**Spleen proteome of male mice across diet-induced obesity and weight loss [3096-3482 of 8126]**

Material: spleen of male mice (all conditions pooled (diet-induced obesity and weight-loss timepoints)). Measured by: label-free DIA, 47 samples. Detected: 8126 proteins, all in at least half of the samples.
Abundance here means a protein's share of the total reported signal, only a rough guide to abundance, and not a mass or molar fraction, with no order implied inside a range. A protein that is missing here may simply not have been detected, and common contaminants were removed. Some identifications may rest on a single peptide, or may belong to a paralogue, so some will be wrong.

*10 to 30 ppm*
Abat (4-aminobutyrate aminotransferase, mitochondrial) [P61922]; Abcd3 (ATP-binding cassette sub-family D member 3) [P55096]; Abcf3 (ATP-binding cassette sub-family F member 3) [Q8K268]; Acbd3 (Golgi resident protein GCP60) [Q8BMP6]; Acot13 (Acyl-coenzyme A thioesterase 13) [Q9CQR4]; Acp6 (Lysophosphatidic acid phosphatase type 6) [Q8BP40]; Adap2 (Arf-GAP with dual PH domain-containing protein 2) [Q8R2V5]; Ado (2-aminoethanethiol dioxygenase) [Q6PDY2]; Aga (N(4)-(beta-N-acetylglucosaminyl)-L-asparaginase) [Q64191]; Agpat1 (1-acyl-sn-glycerol-3-phosphate acyltransferase alpha) [O35083]; Aida (Axin interactor, dorsalization-associated protein) [Q8C4Q6]; Akr1e2 (1,5-anhydro-D-fructose reductase) [Q9DCT1]; Aldob (Fructose-bisphosphate aldolase B) [Q91Y97]; Apip (Methylthioribulose-1-phosphate dehydratase) [Q9WVQ5]; Apoh (Beta-2-glycoprotein 1) [Q01339]; Arfgef2 (Brefeldin A-inhibited guanine nucleotide-exchange protein 2) [A2A5R2]; Arhgap18 (Rho GTPase-activating protein 18) [Q8K0Q5]; Arhgap27 (Rho GTPase-activating protein 27) [A2AB59]; Armc8 (Armadillo repeat-containing protein 8) [Q9DBR3].
Aspn (Asporin) [Q99MQ4]; Aspscr1 (Tether containing UBX domain for GLUT4) [Q8VBT9]; Atg5 (Autophagy protein 5) [Q99J83]; Atp1b1 (Sodium/potassium-transporting ATPase subunit beta-1) [P14094]; Atr (Serine/threonine-protein kinase ATR) [Q9JKK8]; Atrx (Transcriptional regulator ATRX) [Q61687]; B4galnt1 (Beta-1,4 N-acetylgalactosaminyltransferase 1) [Q09200]; Bax (Apoptosis regulator BAX) [Q07813]; Bcap29 (B-cell receptor-associated protein 29) [Q61334]; Bcl10 (B-cell lymphoma/leukemia 10) [Q9Z0H7]; Bcl2 (Apoptosis regulator Bcl-2) [P10417]; Bid (BH3-interacting domain death agonist) [P70444]; Bloc1s1 (Biogenesis of lysosome-related organelles complex 1 subunit 1) [O55102]; Brd3 (Bromodomain-containing protein 3) [Q8K2F0]; Bst1 (ADP-ribosyl cyclase/cyclic ADP-ribose hydrolase 2) [Q64277]; Btg1 (Protein BTG1) [P62325]; C1qa (Complement C1q subcomponent subunit A) [P98086]; Calhm6 (Calcium homeostasis modulator protein 6) [Q8C9E8]; Cbr4 (3-oxoacyl-[acyl-carrier-protein] reductase) [Q91VT4].
Ccdc12 (Coiled-coil domain-containing protein 12) [Q8R344]; Ccdc25 (Coiled-coil domain-containing protein 25) [Q78PG9]; Ccdc6 (Coiled-coil domain-containing protein 6) [D3YZP9]; Ccdc93 (Coiled-coil domain-containing protein 93) [Q7TQK5]; Cd151 (CD151 antigen) [O35566]; Cd2bp2 (CD2 antigen cytoplasmic tail-binding protein 2) [Q9CWK3]; Cd3d (T-cell surface glycoprotein CD3 delta chain) [P04235]; Cd5l (CD5 antigen-like) [Q9QWK4]; Cd72 (B-cell differentiation antigen CD72) [P21855]; Cd81 (CD81 antigen) [P35762]; Cdc34 (Ubiquitin-conjugating enzyme E2 R1) [Q8CFI2]; Cds2 (Phosphatidate cytidylyltransferase 2) [Q99L43]; Cenpa (Histone H3-like centromeric protein A) [O35216]; Cfap65 (Cilia- and flagella-associated protein 65) [Q3V0B4]; Chlsn (Cholesin) [Q9CXL3]; Ciao1 (Probable cytosolic iron-sulfur protein assembly protein CIAO1) [Q99KN2]; Clasp1 (CLIP-associating protein 1) [Q80TV8]; Clec1b (C-type lectin domain family 1 member B) [Q9JL99]; Clec2d (C-type lectin domain family 2 member D) [Q91V08].
Cluh (Clustered mitochondria protein homolog) [Q5SW19]; Cmtm7 (CKLF-like MARVEL transmembrane domain-containing protein 7) [Q9ESD6]; Cnot3 (CCR4-NOT transcription complex subunit 3) [Q8K0V4]; Cnpy4 (Protein canopy homolog 4) [Q8BQ47]; Cntfr (Ciliary neurotrophic factor receptor subunit alpha) [O88507]; Commd6 (COMM domain-containing protein 6) [Q3V4B5]; Commd7 (COMM domain-containing protein 7) [Q8BG94]; Cops7a (COP9 signalosome complex subunit 7a) [Q9CZ04]; Cops7b (COP9 signalosome complex subunit 7b) [Q8BV13]; Coro2a (Coronin-2A) [Q8C0P5]; Cox17 (Cytochrome c oxidase copper chaperone) [P56394]; Cpsf4 (Cleavage and polyadenylation specificity factor subunit 4) [Q8BQZ5]; Cr1l (Complement component receptor 1-like protein) [Q64735]; Cryzl2 (Quinone oxidoreductase-like protein 2) [Q3UNZ8]; Csad (Cysteine sulfinic acid decarboxylase) [Q9DBE0]; Csnk2a2 (Casein kinase II subunit alpha') [O54833]; Ctr9 (RNA polymerase-associated protein CTR9 homolog) [Q62018]; Cul2 (Cullin-2) [Q9D4H8]; Cul4a (Cullin-4A) [Q3TCH7].
Cytip (Cytohesin-interacting protein) [Q91VY6]; Dbr1 (Lariat debranching enzyme) [Q923B1]; Dctn5 (Dynactin subunit 5) [Q9QZB9]; Dctn6 (Dynactin subunit 6) [Q9WUB4]; Ddah1 (N(G),N(G)-dimethylarginine dimethylaminohydrolase 1) [Q9CWS0]; Ddx56 (Probable ATP-dependent RNA helicase DDX56) [Q9D0R4]; Dennd3 (DENN domain-containing protein 3) [A2RT67]; Dera (Deoxyribose-phosphate aldolase) [Q91YP3]; Dhrs7b (Dehydrogenase/reductase SDR family member 7B) [Q99J47]; Dhx36 (ATP-dependent DNA/RNA helicase DHX36) [Q8VHK9]; Dmac1 (Distal membrane-arm assembly complex protein 1) [Q9CQ00]; Dmap1 (DNA methyltransferase 1-associated protein 1) [Q9JI44]; Dmtn (Dematin) [Q9WV69]; Dnajb6 (DnaJ homolog subfamily B member 6) [O54946]; Dnajc11 (DnaJ homolog subfamily C member 11) [Q5U458]; Dnttip1 (Deoxynucleotidyltransferase terminal-interacting protein 1) [Q99LB0]; Dpp9 (Dipeptidyl peptidase 9) [Q8BVG4]; Dpy19l1 (Protein C-mannosyl-transferase DPY19L1) [A6X919]; Dtd1 (D-aminoacyl-tRNA deacylase 1) [Q9DD18].
Dysf (Dysferlin) [Q9ESD7]; Ecm1 (Extracellular matrix protein 1) [Q61508]; Efr3a (Protein EFR3 homolog A) [Q8BG67]; Eif2ak2 (Interferon-induced, double-stranded RNA-activated protein kinase) [Q03963]; Eif4g3 (Eukaryotic translation initiation factor 4 gamma 3) [Q80XI3]; Eipr1 (EARP and GARP complex-interacting protein 1) [Q8K0G5]; Elmod2 (ELMO domain-containing protein 2) [Q8BGF6]; Elp2 (Elongator complex protein 2) [Q91WG4]; Emc10 (ER membrane protein complex subunit 10) [Q3TAS6]; Emc2 (ER membrane protein complex subunit 2) [Q9CRD2]; Emc4 (ER membrane protein complex subunit 4) [Q9CZX9]; Emc6 (ER membrane protein complex subunit 6) [Q9CQW0]; Enoph1 (Enolase-phosphatase E1) [Q8BGB7]; Ensa (Alpha-endosulfine) [P60840]; Exoc7 (Exocyst complex component 7) [O35250]; Exosc10 (Exosome complex component 10) [P56960]; Exosc5 (Exosome complex component RRP46) [Q9CRA8]; F2 (Prothrombin) [P19221]; F5 (Coagulation factor V) [O88783].
F9 (Coagulation factor IX) [P16294]; Fam50a (Protein FAM50A) [Q9WV03]; Fbxo7 (F-box only protein 7) [Q3U7U3]; Fcn1 (Ficolin-1) [O70165]; Fgd3 (FYVE, RhoGEF and PH domain-containing protein 3) [O88842]; Fhl3 (Four and a half LIM domains protein 3) [Q9R059]; Fkbp8 (Peptidyl-prolyl cis-trans isomerase FKBP8) [O35465]; Flot2 (Flotillin-2) [Q60634]; Fnta (Protein farnesyltransferase/geranylgeranyltransferase type-1 subunit alpha) [Q61239]; Foxk1 (Forkhead box protein K1) [P42128]; Ftsj3 (pre-rRNA 2'-O-ribose RNA methyltransferase FTSJ3) [Q9DBE9]; G3bp2 (Ras GTPase-activating protein-binding protein 2) [P97379]; Ganc (Neutral alpha-glucosidase C) [Q8BVW0]; Gdpgp1 (GDP-D-glucose phosphorylase 1) [Q3TLS3]; Get4 (Golgi to ER traffic protein 4 homolog) [Q9D1H7]; Gfm2 (Ribosome-releasing factor 2, mitochondrial) [Q8R2Q4]; Gk (Glycerol kinase) [Q64516]; Gmeb2 (Glucocorticoid modulatory element-binding protein 2) [P58929]; Gmpr (GMP reductase 1) [Q9DCZ1].
Gnl2 (Nucleolar GTP-binding protein 2) [Q99LH1]; Gnpnat1 (Glucosamine 6-phosphate N-acetyltransferase) [Q9JK38]; Golph3 (Golgi phosphoprotein 3) [Q9CRA5]; Gphn (Gephyrin) [Q8BUV3]; Grap (GRB2-related adapter protein) [Q9CX99]; Gsk3a (Glycogen synthase kinase-3 alpha) [Q2NL51]; Gucy1a1 (Guanylate cyclase soluble subunit alpha-1) [Q9ERL9]; H2bc21 (Histone H2B type 2-E) [Q64524]; Hars2 (Histidine--tRNA ligase, mitochondrial) [Q99KK9]; Hdgfl3 (Hepatoma-derived growth factor-related protein 3) [Q9JMG7]; Hdhd5 (Haloacid dehalogenase-like hydrolase domain-containing 5) [Q91WM2]; Heatr3 (HEAT repeat-containing protein 3) [Q8BQM4]; Hfe (Hereditary hemochromatosis protein homolog) [P70387]; Hook3 (Protein Hook homolog 3) [Q8BUK6]; Hspa12b (Heat shock 70 kDa protein 12B) [Q9CZJ2]; Hypk (Huntingtin-interacting protein K) [Q9CR41]; Igfbp7 (Insulin-like growth factor-binding protein 7) [Q61581]; Ikzf3 (Zinc finger protein Aiolos) [O08900]; Inpp1 (Inositol polyphosphate 1-phosphatase) [P49442].
Inpp5b (Type II inositol 1,4,5-trisphosphate 5-phosphatase) [Q8K337]; Ints4 (Integrator complex subunit 4) [Q8CIM8]; Itga2 (Integrin alpha-2) [Q62469]; Itga9 (Integrin alpha-9) [B8JK39]; Itpr3 (Inositol 1,4,5-trisphosphate-gated calcium channel ITPR3) [P70227]; Jpt2 (Jupiter microtubule associated homolog 2) [Q6PGH2]; Kat7 (Histone acetyltransferase KAT7) [Q5SVQ0]; Kdm3b (Lysine-specific demethylase 3B) [Q6ZPY7]; Klc2 (Kinesin light chain 2) [O88448]; Kyat3 (Kynurenine--oxoglutarate transaminase 3) [Q71RI9]; Lama4 (Laminin subunit alpha-4) [P97927]; Lamtor2 (Ragulator complex protein LAMTOR2) [Q9JHS3]; Las1l (Ribosomal biogenesis protein LAS1L) [A2BE28]; Lbh (Protein LBH) [Q9CX60]; Lemd2 (LEM domain-containing protein 2) [Q6DVA0]; Lig3 (DNA ligase 3) [P97386]; Limch1 (LIM and calponin homology domains-containing protein 1) [Q3UH68]; Lpcat1 (Lysophosphatidylcholine acyltransferase 1) [Q3TFD2]; Lrba (Lipopolysaccharide-responsive and beige-like anchor protein) [Q9ESE1].
Lrrc57 (Leucine-rich repeat-containing protein 57) [Q9D1G5]; Macrod1 (ADP-ribose glycohydrolase MACROD1) [Q922B1]; Mapre2 (Microtubule-associated protein RP/EB family member 2) [Q8R001]; Marco (Macrophage receptor MARCO) [Q60754]; Mark3 (MAP/microtubule affinity-regulating kinase 3) [Q03141]; Mbd3 (Methyl-CpG-binding domain protein 3) [Q9Z2D8]; Mbnl1 (Muscleblind-like protein 1) [Q9JKP5]; Mboat7 (Membrane-bound acylglycerophosphatidylinositol O-acyltransferase MBOAT7) [Q8CHK3]; Mcam (Cell surface glycoprotein MUC18) [Q8R2Y2]; Mcl1 (Induced myeloid leukemia cell differentiation protein Mcl-1 homolog) [P97287]; Mef2a (Myocyte-specific enhancer factor 2A) [Q60929]; Memo1 (Protein MEMO1) [Q91VH6]; Mgat1 (Alpha-1,3-mannosyl-glycoprotein 2-beta-N-acetylglucosaminyltransferase) [P27808]; Mink1 (Misshapen-like kinase 1) [Q9JM52]; Mon2 (Protein MON2 homolog) [Q80TL7]; Morc3 (MORC family CW-type zinc finger protein 3) [F7BJB9]; Morf4l1 (Mortality factor 4-like protein 1) [P60762]; Mpc1 (Mitochondrial pyruvate carrier 1) [P63030]; Mpp2 (MAGUK p55 subfamily member 2) [Q9WV34].
Mre11 (Double-strand break repair protein MRE11) [Q61216]; Mrpl13 (Large ribosomal subunit protein uL13m) [Q9D1P0]; Mrpl18 (Large ribosomal subunit protein uL18m) [Q9CQL5]; Mrpl21 (Large ribosomal subunit protein bL21m) [Q9D1N9]; Mrpl46 (Large ribosomal subunit protein mL46) [Q9EQI8]; Mrpl9 (Large ribosomal subunit protein bL9m) [Q99N94]; Mrps15 (Small ribosomal subunit protein uS15m) [Q9DC71]; Mtr (Methionine synthase) [A6H5Y3]; Myd88 (Myeloid differentiation primary response protein MyD88) [P22366]; Nat10 (RNA cytidine acetyltransferase) [Q8K224]; Ncapd2 (Condensin complex subunit 1) [Q8K2Z4]; Ndrg2 (Protein NDRG2) [Q9QYG0]; Nedd4l (E3 ubiquitin-protein ligase NEDD4-like) [Q8CFI0]; Nelfe (Negative elongation factor E) [P19426]; Nfatc2ip (NFATC2-interacting protein) [O09130]; Nfkbie (NF-kappa-B inhibitor epsilon) [O54910]; Ngly1 (Peptide-N(4)-(N-acetyl-beta-glucosaminyl)asparagine amidase) [Q9JI78]; Nherf2 (Na(+)/H(+) exchange regulatory cofactor NHE-RF2) [Q9JHL1]; Nhp2 (H/ACA ribonucleoprotein complex subunit 2) [Q9CRB2].
Niban2 (Protein Niban 2) [Q8R1F1]; Nipsnap1 (Protein NipSnap homolog 1) [O55125]; Nol7 (U3 small nucleolar RNA-associated protein NOL7) [Q9D7Z3]; Nub1 (NEDD8 ultimate buster 1) [P54729]; Nudcd1 (NudC domain-containing protein 1) [Q6PIP5]; Nudt14 (Uridine diphosphate glucose pyrophosphatase NUDT14) [Q9D142]; Nudt9 (ADP-ribose pyrophosphatase, mitochondrial) [Q8BVU5]; Nup43 (Nucleoporin Nup43) [P59235]; Nup62 (Nuclear pore glycoprotein p62) [Q63850]; Oas1a (2'-5'-oligoadenylate synthase 1A) [P11928]; Oga (Protein O-GlcNAcase) [Q9EQQ9]; Osbpl8 (Oxysterol-binding protein-related protein 8) [B9EJ86]; Ostc (Oligosaccharyltransferase complex subunit OSTC) [Q78XF5]; P04940 (Ig kappa chain V-VI region NQ2-17.4.1); Padi2 (Protein-arginine deiminase type-2) [Q08642]; Pag1 (Phosphoprotein associated with glycosphingolipid-enriched microdomains 1) [Q3U1F9]; Paox (Peroxisomal N(1)-acetyl-spermine/spermidine oxidase) [Q8C0L6]; Papola (Poly(A) polymerase alpha) [Q61183]; Parp14 (Protein mono-ADP-ribosyltransferase PARP14) [Q2EMV9].
Parp3 (Protein mono-ADP-ribosyltransferase PARP3) [Q3ULW8]; Pawr (PRKC apoptosis WT1 regulator protein) [Q925B0]; Pbk (Lymphokine-activated killer T-cell-originated protein kinase) [Q9JJ78]; Pcif1 (mRNA (2'-O-methyladenosine-N(6)-)-methyltransferase) [P59114]; Pde1b (Dual specificity calcium/calmodulin-dependent 3',5'-cyclic nucleotide phosphodiesterase 1B) [Q01065]; Pde2a (cGMP-dependent 3',5'-cyclic phosphodiesterase) [Q922S4]; Pde6d (Retinal rod rhodopsin-sensitive cGMP 3',5'-cyclic phosphodiesterase subunit delta) [O55057]; Pfdn5 (Prefoldin subunit 5) [Q9WU28]; Pfn2 (Profilin-2) [Q9JJV2]; Pgm5 (Phosphoglucomutase-like protein 5) [Q8BZF8]; Phf2 (Lysine-specific demethylase PHF2) [Q9WTU0]; Pik3cd (Phosphatidylinositol 4,5-bisphosphate 3-kinase catalytic subunit delta isoform) [O35904]; Pla2g4a (Cytosolic phospholipase A2) [P47713]; Pnliprp1 (Inactive pancreatic lipase-related protein 1) [Q5BKQ4]; Pnpt1 (Polyribonucleotide nucleotidyltransferase 1, mitochondrial) [Q8K1R3]; Poglut1 (Protein O-glucosyltransferase 1) [Q8BYB9]; Poldip3 (Polymerase delta-interacting protein 3) [Q8BG81]; Polr1c (DNA-directed RNA polymerases I and III subunit RPAC1) [P52432]; Polr2f (DNA-directed RNA polymerases I, II, and III subunit RPABC2) [P61219].
Polr2l (DNA-directed RNA polymerases I, II, and III subunit RPABC5) [P62876]; Pou2f1 (POU domain, class 2, transcription factor 1) [P25425]; Ppfibp1 (Liprin-beta-1) [Q8C8U0]; Ppic (Peptidyl-prolyl cis-trans isomerase C) [P30412]; Ppil1 (Peptidyl-prolyl cis-trans isomerase-like 1) [Q9D0W5]; Ppil2 (RING-type E3 ubiquitin-protein ligase PPIL2) [Q9D787]; Ppp1r2 (Protein phosphatase inhibitor 2) [Q9DCL8]; Ppp1r21 (Protein phosphatase 1 regulatory subunit 21) [Q3TDD9]; Ppp2r5e (Serine/threonine-protein phosphatase 2A 56 kDa regulatory subunit epsilon isoform) [Q61151]; Praf2 (PRA1 family protein 2) [Q9JIG8]; Prkca (Protein kinase C alpha type) [P20444]; Psme3ip1 (PSME3-interacting protein) [Q91WE2]; Ptdss1 (Phosphatidylserine synthase 1) [Q99LH2]; Ptp4a2 (Protein tyrosine phosphatase type IVA 2) [O70274]; Ptpra (Receptor-type tyrosine-protein phosphatase alpha) [P18052]; Ptrhd1 (Putative peptidyl-tRNA hydrolase PTRHD1) [D3Z4S3]; Pum1 (Pumilio homolog 1) [Q80U78]; Pus7 (Pseudouridylate synthase 7 homolog) [Q91VU7]; Rab3gap1 (Rab3 GTPase-activating protein catalytic subunit) [Q80UJ7].
Rab3gap2 (Rab3 GTPase-activating protein non-catalytic subunit) [Q8BMG7]; Rabgap1l (Rab GTPase-activating protein 1-like) [A6H6A9]; Rabggta (Geranylgeranyl transferase type-2 subunit alpha) [Q9JHK4]; Rad50 (DNA repair protein RAD50) [P70388]; Ramac (RNA guanine-N7 methyltransferase activating subunit) [Q9CQY2]; Rap2b (Ras-related protein Rap-2b) [P61226]; Rassf5 (Ras association domain-containing protein 5) [Q5EBH1]; Rbbp5 (Retinoblastoma-binding protein 5) [Q8BX09]; Rcn1 (Reticulocalbin-1) [Q05186]; Retreg3 (Reticulophagy regulator 3) [Q9CQV4]; Rhag (Ammonium transporter Rh type A) [Q9QUT0]; Rhd (Blood group Rh(D) polypeptide) [Q8CF94]; Rhot1 (Mitochondrial Rho GTPase 1) [Q8BG51]; Ric8a (Chaperone Ric-8A) [Q3TIR3]; Rnf20 (E3 ubiquitin-protein ligase BRE1A) [Q5DTM8]; Rpf1 (Ribosome production factor 1) [Q7TND5]; Rpl22l1 (Ribosomal protein eL22-like 1) [Q9D7S7]; Rpl7l1 (Large ribosomal subunit protein uL30-like 1) [Q9D8M4]; Rps6ka1 (Ribosomal protein S6 kinase alpha-1) [P18653].
Rps6ka5 (Ribosomal protein S6 kinase alpha-5) [Q8C050]; Rrp9 (U3 small nucleolar RNA-interacting protein 2) [Q91WM3]; Rwdd1 (RWD domain-containing protein 1) [Q9CQK7]; Satb1 (DNA-binding protein SATB1) [Q60611]; Sbno1 (Protein strawberry notch homolog 1) [Q689Z5]; Scaf8 (SR-related and CTD-associated factor 8) [Q6DID3]; Scamp4 (Secretory carrier-associated membrane protein 4) [Q9JKV5]; Sccpdh (Saccharopine dehydrogenase-like oxidoreductase) [Q8R127]; Sec14l2 (SEC14-like protein 2) [Q99J08]; Sec24a (Protein transport protein Sec24A) [Q3U2P1]; Seh1l (Nucleoporin SEH1) [Q8R2U0]; Septin4 (Septin-4) [P28661]; Setd3 (Actin-histidine N-methyltransferase) [Q91WC0]; Setd4 (SET domain-containing protein 4) [P58467]; Shc1 (SHC-transforming protein 1) [P98083]; Sigmar1 (Sigma non-opioid intracellular receptor 1) [O55242]; Sirt7 (NAD-dependent protein deacetylase sirtuin-7) [Q8BKJ9]; Slc35f6 (Solute carrier family 35 member F6) [Q8VE96]; Slc37a2 (Glucose-6-phosphate exchanger SLC37A2) [Q9WU81].
Slirp (SRA stem-loop-interacting RNA-binding protein, mitochondrial) [Q9D8T7]; Sms (Spermine synthase) [P97355]; Snx4 (Sorting nexin-4) [Q91YJ2]; Spg21 (Maspardin) [Q9CQC8]; Spryd4 (SPRY domain-containing protein 4) [Q91WK1]; Sptlc2 (Serine palmitoyltransferase 2) [P97363]; Stag1 (Cohesin subunit SA-1) [Q9D3E6]; Stam (Signal transducing adapter molecule 1) [P70297]; Stard10 (START domain-containing protein 10) [Q9JMD3]; Stat4 (Signal transducer and activator of transcription 4) [P42228]; Strip1 (Striatin-interacting protein 1) [Q8C079]; Stx6 (Syntaxin-6) [Q9JKK1]; Stx8 (Syntaxin-8) [O88983]; Surf1 (Surfeit locus protein 1) [P09925]; Synj2bp (Synaptojanin-2-binding protein) [Q9D6K5]; Synpo2 (Synaptopodin-2) [Q91YE8]; Syvn1 (E3 ubiquitin-protein ligase synoviolin) [Q9DBY1]; Tacc1 (Transforming acidic coiled-coil-containing protein 1) [Q6Y685]; Tbc1d13 (TBC1 domain family member 13) [Q8R3D1].
Tbc1d17 (TBC1 domain family member 17) [Q8BYH7]; Tbc1d9b (TBC1 domain family member 9B) [Q5SVR0]; Tbcel (Tubulin-specific chaperone cofactor E-like protein) [Q8C5W3]; Tbk1 (Serine/threonine-protein kinase TBK1) [Q9WUN2]; Tbl2 (Transducin beta-like protein 2) [Q9R099]; Tfe3 (Transcription factor E3) [Q64092]; Thoc5 (THO complex subunit 5 homolog) [Q8BKT7]; Thyn1 (Thymocyte nuclear protein 1) [Q91YJ3]; Tifa (TRAF-interacting protein with FHA domain-containing protein A) [Q793I8]; Timm23 (Mitochondrial import inner membrane translocase subunit Tim23) [Q9WTQ8]; Timm9 (Mitochondrial import inner membrane translocase subunit Tim9) [Q9WV98]; Tiprl (TIP41-like protein) [Q8BH58]; Tle1 (Transducin-like enhancer protein 1) [Q62440]; Tmbim6 (Bax inhibitor 1) [Q9D2C7]; Tmc4 (Voltage-gated chloride channel TMC4) [Q7TQ65]; Tmem11 (Transmembrane protein 11, mitochondrial) [Q8BK08]; Tmem19 (Transmembrane protein 19) [Q91W52]; Tnpo2 (Transportin-2) [Q99LG2]; Tor3a (Torsin-3A) [Q9ER38].
Tp53bp1 (TP53-binding protein 1) [P70399]; Tp53rkb (EKC/KEOPS complex subunit Tp53rkb) [Q99PW4]; Tprg1l (Tumor protein p63-regulated gene 1-like protein) [Q9DBS2]; Trappc6b (Trafficking protein particle complex subunit 6B) [Q9D289]; Trim21 (E3 ubiquitin-protein ligase TRIM21) [Q62191]; Trmt5 (tRNA (guanine(37)-N(1))-methyltransferase) [Q9D0C4]; Trpc4 (Short transient receptor potential channel 4) [Q9QUQ5]; Tubb3 (Tubulin beta-3 chain) [Q9ERD7]; Txndc9 (Thioredoxin domain-containing protein 9) [Q9CQ79]; Ube2a (Ubiquitin-conjugating enzyme E2 A) [Q9Z255]; Ube2e2 (Ubiquitin-conjugating enzyme E2 E2) [Q91W82]; Ube2q1 (Ubiquitin-conjugating enzyme E2 Q1) [Q7TSS2]; Ube2r2 (Ubiquitin-conjugating enzyme E2 R2) [Q6ZWZ2]; Ube4a (Ubiquitin conjugation factor E4 A) [E9Q735]; Ubp1 (Upstream-binding protein 1) [Q811S7]; Ubxn4 (UBX domain-containing protein 4) [Q8VCH8]; Uchl1 (Ubiquitin carboxyl-terminal hydrolase isozyme L1) [Q9R0P9]; Ufsp2 (Ufm1-specific protease 2) [Q99K23]; Ugdh (UDP-glucose 6-dehydrogenase) [O70475].
Ugt1a7 (UDP-glucuronosyltransferase 1A7) [Q6ZQM8]; Uimc1 (BRCA1-A complex subunit RAP80) [Q5U5Q9]; Unc45a (Protein unc-45 homolog A) [Q99KD5]; Usf2 (Upstream stimulatory factor 2) [Q64705]; Usp10 (Ubiquitin carboxyl-terminal hydrolase 10) [P52479]; Usp8 (Ubiquitin carboxyl-terminal hydrolase 8) [Q80U87]; Vav2 (Guanine nucleotide exchange factor VAV2) [Q60992]; Vav3 (Guanine nucleotide exchange factor VAV3) [Q9R0C8]; Vipas39 (Spermatogenesis-defective protein 39 homolog) [Q8BGQ1]; Vps13c (Intermembrane lipid transfer protein VPS13C) [Q8BX70]; Vps33a (Vacuolar protein sorting-associated protein 33A) [Q9D2N9]; Vps33b (Vacuolar protein sorting-associated protein 33B) [P59016]; Vps41 (Vacuolar protein sorting-associated protein 41 homolog) [Q5KU39]; Vps51 (Vacuolar protein sorting-associated protein 51 homolog) [Q3UVL4]; Washc5 (WASH complex subunit 5) [Q8C2E7]; Wbp11 (WW domain-binding protein 11) [Q923D5]; Wdfy1 (WD repeat and FYVE domain-containing protein 1) [E9Q4P1]; Wdr12 (Ribosome biogenesis protein WDR12) [Q9JJA4]; Wdr18 (WD repeat-containing protein 18) [Q4VBE8].
Wdsub1 (WD repeat, SAM and U-box domain-containing protein 1) [Q9D0I6]; Wnk1 (Serine/threonine-protein kinase WNK1) [P83741]; Xpot (Exportin-T) [Q9CRT8]; Ythdf1 (YTH domain-containing family protein 1) [P59326]; Zc3h18 (Zinc finger CCCH domain-containing protein 18) [Q0P678]; Znf593 (Zinc finger protein 593) [Q9DB42]; Znf622 (Cytoplasmic 60S subunit biogenesis factor ZNF622) [Q91VY9].